# NUO3 (Uncharacterized protein) in Candida albicans

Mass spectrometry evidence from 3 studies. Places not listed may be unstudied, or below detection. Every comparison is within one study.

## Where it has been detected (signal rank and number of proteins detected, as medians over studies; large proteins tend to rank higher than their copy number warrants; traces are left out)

- cultured cells: no. 1200 of 3800 (2 studies, 520 to 1900)
- bone marrow-derived macrophages (Mus musculus with Candida albicans): no. 4100 of 9300 (1 study)

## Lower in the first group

- 60 min copper stress vs before copper, wild type, in Candida albicans cells: 1.7-fold (n=2)